## Protein abundance in mouse epiblast-like cells derived from J1 embryonic stem cells [1-398 of 4783]

Naive mouse J1 embryonic stem cells were differentiated for 48 hours on Geltrex in defined medium containing FGF2, Activin A and a small amount of knockout serum replacement. This gives epiblast-like cells, a model of the primed post-implantation epiblast. Whole-cell lysates of wild-type cells were profiled.

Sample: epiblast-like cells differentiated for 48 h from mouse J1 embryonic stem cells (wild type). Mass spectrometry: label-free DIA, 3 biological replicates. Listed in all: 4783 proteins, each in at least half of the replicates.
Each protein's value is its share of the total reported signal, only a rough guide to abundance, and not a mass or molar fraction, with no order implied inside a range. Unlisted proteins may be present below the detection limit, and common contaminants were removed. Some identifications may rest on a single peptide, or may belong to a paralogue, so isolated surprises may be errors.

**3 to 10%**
symbol	accession	protein
H2bc7/H2bc3/H2bc12/…	P10853	Histone H2B type 1-F/J/L
H3-5/H3-3a	P02301	Histone H3.3C
H4c1	P62806	Histone H4

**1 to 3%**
symbol	accession	protein
Actb/Actg1	P60710	Actin, cytoplasmic 1
Eef1a1	P10126	Elongation factor 1-alpha 1
Gapdh	P16858	Glyceraldehyde-3-phosphate dehydrogenase
H2ac4/H2ac6/H2ac7/…	C0HKE1	Histone H2A type 1-B
Hsp90ab1	P11499	Heat shock protein HSP 90-beta
Hspa8	P63017	Heat shock cognate 71 kDa protein
Tuba1b	P05213	Tubulin alpha-1B chain

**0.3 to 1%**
gene_name	accession	description
Aldoa	P05064	Fructose-bisphosphate aldolase A
Eef2	P58252	Elongation factor 2
Eno1	P17182	Alpha-enolase
Hsp90aa1	P07901	Heat shock protein HSP 90-alpha
Ncl	P09405	Nucleolin
Nme1	P15532	Nucleoside diphosphate kinase A
Npm1	Q61937	Nucleophosmin
Pkm	P52480	Pyruvate kinase PKM
Ppia	P17742	Peptidyl-prolyl cis-trans isomerase A
Prdx1	P35700	Peroxiredoxin-1
Ran	P62827	GTP-binding nuclear protein Ran
Rpl11	Q9CXW4	Large ribosomal subunit protein uL5
Rpl12	P35979	Large ribosomal subunit protein uL11
Rpl14	Q9CR57	Large ribosomal subunit protein eL14
Rpl38	Q9JJI8	Large ribosomal subunit protein eL38
Rpl7	P14148	Large ribosomal subunit protein uL30
Rplp2	P99027	Large ribosomal subunit protein P2
Rps27a	P62983	Ubiquitin-ribosomal protein eS31 fusion protein
Set	Q9EQU5	Protein SET
Trim28	Q62318	Transcription intermediary factor 1-beta
Tubb2a	Q7TMM9	Tubulin beta-2A chain
Tubb4b	P68372	Tubulin beta-4B chain
Tubb5	P99024	Tubulin beta-5 chain

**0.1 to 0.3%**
symbol	protein_id	protein_name
Actr3	Q99JY9	Actin-related protein 3
Ahnak2	F7DBB3	
Atp2a2	O55143	Sarcoplasmic/endoplasmic reticulum calcium ATPase 2
Atp5f1a	Q03265	ATP synthase F(1) complex subunit alpha, mitochondrial
Atp5f1b	P56480	ATP synthase F(1) complex catalytic subunit beta, mitochondrial
Calm1/Calm2/Calm3	P0DP26	Calmodulin-1
Calr	P14211	Calreticulin
Cct2	P80314	T-complex protein 1 subunit beta
Cct4	P80315	T-complex protein 1 subunit delta
Cct5	P80316	T-complex protein 1 subunit epsilon
Cct6a	P80317	T-complex protein 1 subunit zeta
Cfl1	P18760	Cofilin-1
Ddx5	Q61656	Probable ATP-dependent RNA helicase DDX5
Dnajc17	Q91WT4	DnaJ homolog subfamily C member 17
Dnmt3a	O88508	DNA (cytosine-5)-methyltransferase 3A
Dstn	Q9R0P5	Destrin
Eef1b	O70251	Elongation factor 1-beta
Eef1g	Q9D8N0	Elongation factor 1-gamma
Eif4a3	Q91VC3	Eukaryotic initiation factor 4A-III
Eif5a	P63242	Eukaryotic translation initiation factor 5A-1
Eno3	P21550	Beta-enolase
Fau	P62862	Ubiquitin-like FUBI-ribosomal protein eS30 fusion protein
Fbl	P35550	rRNA 2'-O-methyltransferase fibrillarin
Fkbp4	P30416	Peptidyl-prolyl cis-trans isomerase FKBP4
Fus	P56959	RNA-binding protein FUS
Gm10073	E9Q3T0	
Gm11214	V9GX06	
H1-3	P43277	Histone H1.3
H1-4	P43274	Histone H1.4
H2az1/H2az2	P0C0S6	Histone H2A.Z
H3c2	P84228	Histone H3.2
Hmgb1	P63158	High mobility group protein B1
Hmgb2	P30681	High mobility group protein B2
Hnrnpa1	P49312	Heterogeneous nuclear ribonucleoprotein A1
Hnrnpa2b1	O88569	Heterogeneous nuclear ribonucleoproteins A2/B1
Hnrnpa3	Q8BG05	Heterogeneous nuclear ribonucleoprotein A3
Hnrnpc	Q9Z204	Heterogeneous nuclear ribonucleoproteins C1/C2
Hnrnpk	B2M1R6	Heterogeneous nuclear ribonucleoprotein K
Hnrnpl	G5E924	Heterogeneous nuclear ribonucleoprotein L
Hnrnpu	Q8VEK3	Heterogeneous nuclear ribonucleoprotein U
Hspa4	Q3U2G2	Heat shock 70 kDa protein 4
Hspa5	P20029	Endoplasmic reticulum chaperone BiP
Hspa9	P38647	Stress-70 protein, mitochondrial
Hspd1	P63038	60 kDa heat shock protein, mitochondrial
Hspe1	Q64433	10 kDa heat shock protein, mitochondrial
Inca1	Q6PKN7	Protein INCA1
Kdm6a	O70546	Lysine-specific demethylase 6A
Klf14	Q19A41	Krueppel-like factor 14
Kpnb1	P70168	Importin subunit beta-1
Ldha	P06151	L-lactate dehydrogenase A chain
Mdh2	P08249	Malate dehydrogenase, mitochondrial
Naca	P70670	Nascent polypeptide-associated complex subunit alpha, muscle-specific form
Nap1l1	P28656	Nucleosome assembly protein 1-like 1
Nasp	B1AU75	Nuclear autoantigenic sperm protein
Nme1nme2	E9PZF0	Nucleoside diphosphate kinase
Or14c40	Q7TS10	Olfactory receptor Olfr293
Or6b3	Q8VGU5	Olfactory receptor
Pa2g4	P50580	Proliferation-associated protein 2G4
Pabpc1	P29341	Polyadenylate-binding protein 1
Pcna	P17918	Proliferating cell nuclear antigen
Pdia3	P27773	Protein disulfide-isomerase A3
Pfn1	P62962	Profilin-1
Pgk1	P09411	Phosphoglycerate kinase 1
Prdm16	A2A935	Histone-lysine N-methyltransferase PRDM16
Psmd8	Q9CX56	26S proteasome non-ATPase regulatory subunit 8
Rack1	P68040	Small ribosomal subunit protein RACK1
Rad18	Q9QXK2	E3 ubiquitin-protein ligase RAD18
Rbmxl1	Q91VM5	RNA binding motif protein, X-linked-like-1
Rdx	P26043	Radixin
Rpl10	Q6ZWV3	Large ribosomal subunit protein uL16
Rpl10a	P53026	Large ribosomal subunit protein uL1
Rpl13	P47963	Large ribosomal subunit protein eL13
Rpl13a	P19253	Large ribosomal subunit protein uL13
Rpl15	Q9CZM2	Large ribosomal subunit protein eL15
Rpl17	Q9CPR4	Large ribosomal subunit protein uL22
Rpl18	P35980	Large ribosomal subunit protein eL18
Rpl19	P84099	Large ribosomal subunit protein eL19
Rpl21	O09167	Large ribosomal subunit protein eL21
Rpl22	P67984	Large ribosomal subunit protein eL22
Rpl23	P62830	Large ribosomal subunit protein uL14
Rpl23a	P62751	Large ribosomal subunit protein uL23
Rpl24	Q8BP67	Large ribosomal subunit protein eL24
Rpl26	P61255	Large ribosomal subunit protein uL24
Rpl27	P61358	Large ribosomal subunit protein eL27
Rpl27a	P14115	Large ribosomal subunit protein uL15
Rpl28	P41105	Large ribosomal subunit protein eL28
Rpl3	P27659	Large ribosomal subunit protein uL3
Rpl30	P62889	Large ribosomal subunit protein eL30
Rpl31	P62900	Large ribosomal subunit protein eL31
Rpl32	P62911	Large ribosomal subunit protein eL32
Rpl34	Q9D1R9	Large ribosomal subunit protein eL34
Rpl35a	O55142	Large ribosomal subunit protein eL33
Rpl4	Q9D8E6	Large ribosomal subunit protein uL4
Rpl5	P47962	Large ribosomal subunit protein uL18
Rpl6	P47911	Large ribosomal subunit protein eL6
Rpl7a	P12970	Large ribosomal subunit protein eL8
Rpl8	P62918	Large ribosomal subunit protein uL2
Rpl9	P51410	Large ribosomal subunit protein uL6
Rplp0	P14869	Large ribosomal subunit protein uL10
Rps11	P62281	Small ribosomal subunit protein uS17
Rps12	P63323	Small ribosomal subunit protein eS12
Rps14	P62264	Small ribosomal subunit protein uS11
Rps15	P62843	Small ribosomal subunit protein uS19
Rps15a	P62245	Small ribosomal subunit protein uS8
Rps16	P14131	Small ribosomal subunit protein uS9
Rps17	P63276	Small ribosomal subunit protein eS17
Rps18	P62270	Small ribosomal subunit protein uS13
Rps19	Q9CZX8	Small ribosomal subunit protein eS19
Rps2	P25444	Small ribosomal subunit protein uS5
Rps20	P60867	Small ribosomal subunit protein uS10
Rps21	Q9CQR2	Small ribosomal subunit protein eS21
Rps23	P62267	Small ribosomal subunit protein uS12
Rps25	P62852	Small ribosomal subunit protein eS25
Rps28	P62858	Small ribosomal subunit protein eS28
Rps3	P62908	Small ribosomal subunit protein uS3
Rps3a	P97351	Small ribosomal subunit protein eS1
Rps4x	P62702	Small ribosomal subunit protein eS4
Rps6	P62754	Small ribosomal subunit protein eS6
Rps7	P62082	Small ribosomal subunit protein eS7
Rps8	P62242	Small ribosomal subunit protein eS8
Rps9	Q6ZWN5	Small ribosomal subunit protein uS4
Rpsa	P14206	Small ribosomal subunit protein uS2
Serbp1	Q9CY58	SERPINE1 mRNA-binding protein 1
Slc25a5	P51881	ADP/ATP translocase 2
Sod1	P08228	Superoxide dismutase [Cu-Zn]
Srsf2	Q62093	Serine/arginine-rich splicing factor 2
Stag2	O35638	Cohesin subunit SA-2
Stip1	Q60864	Stress-induced-phosphoprotein 1
Szt2	A2A9C3	KICSTOR complex protein SZT2
Tcp1	P11983	T-complex protein 1 subunit alpha
Tkt	P40142	Transketolase
Tpi1	P17751	Triosephosphate isomerase
Tpt1	P63028	Translationally-controlled tumor protein
Vat1l	Q80TB8	Synaptic vesicle membrane protein VAT-1 homolog-like
Ywhaq	P68254	14-3-3 protein theta
Ywhaz	P63101	14-3-3 protein zeta/delta

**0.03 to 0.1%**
gene_name	accession	protein
Acly	Q91V92	ATP-citrate synthase
Actbl2	Q8BFZ3	Beta-actin-like protein 2
Actn4	P57780	Alpha-actinin-4
Aff1	A3KMF4	AF4/FMR2 family, member 1
Ahcy	P50247	Adenosylhomocysteinase
Aimp1	P31230	Aminoacyl tRNA synthase complex-interacting multifunctional protein 1
Ak1	Q9R0Y5	Adenylate kinase isoenzyme 1
Ak2	Q9WTP6	Adenylate kinase 2, mitochondrial
Akap12	Q9WTQ5	A-kinase anchor protein 12
Akr1b1	P45376	Aldo-keto reductase family 1 member B1
Apex1	P28352	DNA repair nuclease/redox regulator APEX1
Arhgdia	Q99PT1	Rho GDP-dissociation inhibitor 1
Arnt	F7C9F6	Aryl hydrocarbon receptor nuclear translocator
Asns	Q61024	Asparagine synthetase [glutamine-hydrolyzing]
Atad2b	E9Q166	ATPase family, AAA domain containing 2B
Atf1	P81269	Cyclic AMP-dependent transcription factor ATF-1
Atic	Q9CWJ9	Bifunctional purine biosynthesis protein ATIC
Atox1	O08997	Copper transport protein ATOX1
Atp5if1	E9PV44	ATPase inhibitor, mitochondrial
Atp5mg	Q9CPQ8	ATP synthase F(0) complex subunit g, mitochondrial
Atp5po	Q9DB20	ATP synthase peripheral stalk subunit OSCP, mitochondrial
Bax	Q07813	Apoptosis regulator BAX
Bmp1	P98063	Bone morphogenetic protein 1
Btf3	Q64152	Transcription factor BTF3
Bzw1	Q9CQC6	eIF5-mimic protein 2
C1qbp	Q8R5L1	Complement component 1 Q subcomponent-binding protein, mitochondrial
Cacybp	Q9CXW3	Calcyclin-binding protein
Canx	P35564	Calnexin
Cap1	P40124	Adenylyl cyclase-associated protein 1
Cbx3	Q9DCC5	Cbx3 protein
Ccdc71	Q8VEG0	Coiled-coil domain-containing protein 71
Cct3	P80318	T-complex protein 1 subunit gamma
Cct7	P80313	T-complex protein 1 subunit eta
Cct8	P42932	T-complex protein 1 subunit theta
Chpf	Q6IQX7	Chondroitin sulfate synthase 2
Clns1a	Q923F1	Methylosome subunit pICln
Cltc	Q68FD5	Clathrin heavy chain 1
Copa	Q8CIE6	Coatomer subunit alpha
Ctnna1	P26231	Catenin alpha-1
Ddx21	Q9JIK5	Nucleolar RNA helicase 2
Ddx27	Q921N6	Probable ATP-dependent RNA helicase DDX27
Ddx39a	Q8VDW0	ATP-dependent RNA helicase DDX39A
Ddx3x	Q62167	ATP-dependent RNA helicase DDX3X
Dek	Q7TNV0	Protein DEK
Dhx9	A0A087WPL5	ATP-dependent RNA helicase A
Dnaja1	P63037	DnaJ homolog subfamily A member 1
Dnaja2	Q9QYJ0	DnaJ homolog subfamily A member 2
Eef1d	P57776	Elongation factor 1-delta
Eftud2	O08810	116 kDa U5 small nuclear ribonucleoprotein component
Eif2s1	Q6ZWX6	Eukaryotic translation initiation factor 2 subunit 1
Eif2s2	Q99L45	Eukaryotic translation initiation factor 2 subunit 2
Eif3b	Q8JZQ9	Eukaryotic translation initiation factor 3 subunit B
Eif3c	Q8R1B4	Eukaryotic translation initiation factor 3 subunit C
Eif3j1/Eif3j2	Q3UGC7	Eukaryotic translation initiation factor 3 subunit J-A
Eif4a1	P60843	Eukaryotic initiation factor 4A-I
Eif4a2	P10630	Eukaryotic initiation factor 4A-II
Eif4h	Q9WUK2	Eukaryotic translation initiation factor 4H
Elavl1	P70372	ELAV-like protein 1
Elob	P62869	Elongin-B
Eno2	P17183	Gamma-enolase
Erp29	P57759	Endoplasmic reticulum resident protein 29
Etf1	Q8BWY3	Eukaryotic peptide chain release factor subunit 1
Fasn	P19096	Fatty acid synthase
Fdps	Q920E5	Farnesyl pyrophosphate synthase
Fen1	Q91Z50	Flap endonuclease 1
Fgd5	Q80UZ0	FYVE, RhoGEF and PH domain-containing protein 5
Fkbp3	Q62446	Peptidyl-prolyl cis-trans isomerase FKBP3
Flna	Q8BTM8	Filamin-A
Ftl1	P29391	Ferritin light chain 1
Fubp1	A0A0G2JGW9	Far upstream element-binding protein 1
G3bp1	P97855	Ras GTPase-activating protein-binding protein 1
G3bp2	P97379	Ras GTPase-activating protein-binding protein 2
Gart	Q64737	Trifunctional purine biosynthetic protein adenosine-3
Gdi2	Q61598	Rab GDP dissociation inhibitor beta
Glo1	Q9CPU0	Lactoylglutathione lyase
Glrx3	Q9CQM9	Glutaredoxin-3
Gm14226	Q3TZL0	Envelope polyprotein
Gm5239	D3YYZ2	
Gm6793	B2RXM2	Heterogeneous nuclear ribonucleoprotein A3
Got2	P05202	Aspartate aminotransferase, mitochondrial
Gsta4	P24472	Glutathione S-transferase A4
Gstp1	P19157	Glutathione S-transferase P 1
Gtf3c4	Q8BMQ2	General transcription factor 3C polypeptide 4
H1-2	P15864	Histone H1.2
H1-5	P43276	Histone H1.5
Hdgf	P51859	Hepatoma-derived growth factor
Hmgcs1	Q8JZK9	Hydroxymethylglutaryl-CoA synthase, cytoplasmic
Hnrnpab	Q99020	Heterogeneous nuclear ribonucleoprotein A/B
Hnrnpd	Q60668	Heterogeneous nuclear ribonucleoprotein D0
Hnrnpf	Q9Z2X1	Heterogeneous nuclear ribonucleoprotein F
Hnrnpm	Q9D0E1	Heterogeneous nuclear ribonucleoprotein M
Hprt1	P00493	Hypoxanthine-guanine phosphoribosyltransferase
Hsp90b1	P08113	Endoplasmin
Hspa2	P17156	Heat shock-related 70 kDa protein 2
Hspb1	P14602	Heat shock protein beta-1
Hsph1	Q61699	Heat shock protein 105 kDa
Idi1	P58044	Isopentenyl-diphosphate Delta-isomerase 1
Igf2bp1	O88477	Insulin-like growth factor 2 mRNA-binding protein 1
Impdh1	P50096	Inosine-5'-monophosphate dehydrogenase 1
Impdh2	P24547	Inosine-5'-monophosphate dehydrogenase 2
Isyna1	Q9JHU9	Inositol-3-phosphate synthase 1
Khdrbs1	Q60749	KH domain-containing, RNA-binding, signal transduction-associated protein 1
Khsrp	Q3U0V1	Far upstream element-binding protein 2
Kiaa1671	Q8BRV5	Uncharacterized protein KIAA1671
Kiss1	Q6Y4S4	Metastasis-suppressor KiSS-1
Kpna2	P52293	Importin subunit alpha-1
L1td1	G3UYN0	LINE-1 type transposase domain-containing protein 1
Lmf1	Q3U3R4	Lipase maturation factor 1
Lmnb1	P14733	Lamin-B1
Mars1	Q68FL6	Methionine--tRNA ligase, cytoplasmic
Mcm3	P25206	DNA replication licensing factor MCM3
Mcm5	P49718	DNA replication licensing factor MCM5
Mcm6	P97311	DNA replication licensing factor MCM6
Mdh1	P14152	Malate dehydrogenase, cytoplasmic
Mif	P34884	Macrophage migration inhibitory factor
Mocs3	A2BDX3	Adenylyltransferase and sulfurtransferase MOCS3
Msh2	P43247	DNA mismatch repair protein Msh2
Mybbp1a	Q7TPV4	Myb-binding protein 1A
Nap1l4	Q78ZA7	Nucleosome assembly protein 1-like 4
Nedd4	P46935	E3 ubiquitin-protein ligase NEDD4
Nipal1/Nipa2	Q8BMW7	Magnesium transporter NIPA3
Nolc1	A0A286YDA2	Nucleolar and coiled-body phosphoprotein 1
Nono	Q99K48	Non-POU domain-containing octamer-binding protein
Nop56	Q9D6Z1	Nucleolar protein 56
Nsun2	Q1HFZ0	RNA cytosine C(5)-methyltransferase NSUN2
Nutf2	P61971	Nuclear transport factor 2
Or12e1	A2ATA0	Olfactory receptor
P4hb	P09103	Protein disulfide-isomerase
Pabpc4	A3KFU5	Polyadenylate-binding protein
Paics	Q9DCL9	Bifunctional phosphoribosylaminoimidazole carboxylase/phosphoribosylaminoimidazole succinocarboxamide synthetase
Pals2	Q9JLB0	Protein PALS2
Park7	Q99LX0	Parkinson disease protein 7 homolog
Parp1	Q921K2	Poly [ADP-ribose] polymerase
Pdia6	Q922R8	Protein disulfide-isomerase A6
Pebp1	P70296	Phosphatidylethanolamine-binding protein 1
Pfas	Q5SUR0	Phosphoribosylformylglycinamidine synthase
Pgam1	Q9DBJ1	Phosphoglycerate mutase 1
Pgd	Q9DCD0	6-phosphogluconate dehydrogenase, decarboxylating
Pgr	Q00175	Progesterone receptor
Phb2	O35129	Prohibitin-2
Phgdh	Q61753	D-3-phosphoglycerate dehydrogenase
Phox2b	O35690	Paired mesoderm homeobox protein 2B
Pld2	P97813	Phospholipase D2
Ppa1	Q9D819	Inorganic pyrophosphatase
Ppid	Q9CR16	Peptidyl-prolyl cis-trans isomerase D
Ppp2cb	P62715	Serine/threonine-protein phosphatase 2A catalytic subunit beta isoform
Prdx2	Q61171	Peroxiredoxin-2
Prdx6	O08709	Peroxiredoxin-6
Prkdc	P97313	DNA-dependent protein kinase catalytic subunit
Prpf19	Q99KP6	Pre-mRNA-processing factor 19
Psat1	Q99K85	Phosphoserine aminotransferase
Psma4	Q9R1P0	Proteasome subunit alpha type-4
Psma5	Q9Z2U1	Proteasome subunit alpha type-5
Psma7	Q9Z2U0	Proteasome subunit alpha type-7
Psmc3	O88685	26S proteasome regulatory subunit 6A
Psmc5	P62196	26S proteasome regulatory subunit 8
Psmc6	P62334	26S proteasome regulatory subunit 10B
Ptbp1	P17225	Polypyrimidine tract-binding protein 1
Ptges3	Q9R0Q7	Prostaglandin E synthase 3
Ptma	P26350	Prothymosin alpha
Rac1	P63001	Ras-related C3 botulinum toxin substrate 1
Ranbp1	P34022	Ran-specific GTPase-activating protein
Rbbp4	Q60972	Histone-binding protein RBBP4
Rbbp7	Q60973	Histone-binding protein RBBP7
Rbm8a	Q9CWZ3	RNA-binding protein 8A
Rcc2	Q8BK67	Protein RCC2
Recql5	Q8VID5	ATP-dependent DNA helicase Q5
Rpl18a	P62717	Large ribosomal subunit protein eL20
Rpl35	Q6ZWV7	Large ribosomal subunit protein uL29
Rpl36	P47964	Large ribosomal subunit protein eL36
Rpl36a	P83882	Large ribosomal subunit protein eL42
Rps10	P63325	Small ribosomal subunit protein eS10
Rps13	P62301	Small ribosomal subunit protein uS15
Rps24	P62849	Small ribosomal subunit protein eS24
Rps5	P97461	Small ribosomal subunit protein uS7
Rsl1d1	Q8BVY0	Ribosomal L1 domain-containing protein 1
Rttn	Q8R4Y8	Rotatin
Runx2	Q08775	Runt-related transcription factor 2
Ruvbl2	Q9WTM5	RuvB-like 2
Sae1	Q9R1T2	SUMO-activating enzyme subunit 1
Sarnp	Q9D1J3	SAP domain-containing ribonucleoprotein
Sfpq	Q8VIJ6	Splicing factor, proline- and glutamine-rich
Sh3glb2	Q8R3V5	Endophilin-B2
Skp1	Q9WTX5	S-phase kinase-associated protein 1
Slc35f3	Q1LZI2	Solute carrier family 35 member F3
Slc3a2	P10852	Amino acid transporter heavy chain SLC3A2
Snd1	Q78PY7	Staphylococcal nuclease domain-containing protein 1
Snrpd2	P62317	Small nuclear ribonucleoprotein Sm D2
Snrpd3	P62320	Small nuclear ribonucleoprotein Sm D3
Snu13	Q9D0T1	NHP2-like protein 1
Srm	Q64674	Spermidine synthase
Srrm1	F6T4M4	Serine/arginine repetitive matrix 1
Srsf1	Q6PDM2	Serine/arginine-rich splicing factor 1
Srsf3	P84104	Serine/arginine-rich splicing factor 3
Srsf4	Q542V3	Serine and arginine-rich splicing factor 4
Srsf7	Q8BL97	Serine/arginine-rich splicing factor 7
Ssb	P32067	Lupus La protein homolog
Ssrp1	Q08943	FACT complex subunit SSRP1
St13	Q99L47	Hsc70-interacting protein
Sumo3	Q9Z172	Small ubiquitin-related modifier 3
Supt16	G3X956	FACT complex subunit
Syncrip	Q7TMK9	Heterogeneous nuclear ribonucleoprotein Q
Taldo1	Q93092	Transaldolase
Tardbp	Q921F2	TAR DNA-binding protein 43
Top2a	Q01320	DNA topoisomerase 2-alpha
Top2b	Q64511	DNA topoisomerase 2-beta
Tpm1	E9Q450	Tropomyosin 1, alpha
Tpp2	Q64514	Tripeptidyl-peptidase 2
Ttc23	Q8CHY7	Tetratricopeptide repeat protein 23
Tubb4a	Q9D6F9	Tubulin beta-4A chain
Txlnb	Q8VBT1	Beta-taxilin
Txn	P10639	Thioredoxin
U2af2	P26369	Splicing factor U2AF 65 kDa subunit
Uba1	Q02053	Ubiquitin-like modifier-activating enzyme 1
Uba2	Q9Z1F9	SUMO-activating enzyme subunit 2
Ube2i	P63280	SUMO-conjugating enzyme UBC9
Ube2n	P61089	Ubiquitin-conjugating enzyme E2 N
Ube2v1	Q9CZY3	Ubiquitin-conjugating enzyme E2 variant 1
Upf2	A2AT37	Regulator of nonsense transcripts 2
Usp10	P52479	Ubiquitin carboxyl-terminal hydrolase 10
Usp14	Q9JMA1	Ubiquitin carboxyl-terminal hydrolase 14
Utrn	E9Q6R7	Utrophin
Vcp	Q01853	Transitional endoplasmic reticulum ATPase
Vdac1	Q60932	Non-selective voltage-gated ion channel VDAC1
Vps33a	Q9D2N9	Vacuolar protein sorting-associated protein 33A
Ywhab	Q9CQV8	14-3-3 protein beta/alpha
Ywhae	P62259	14-3-3 protein epsilon
Ywhag	P61982	14-3-3 protein gamma
Zfp956	D6RE39	Zinc finger protein 956

Core histones, actin, HSP90, translation elongation factors, tubulins, GAPDH and many ribosomal proteins make up the top of the list, as expected for a proliferating cell line.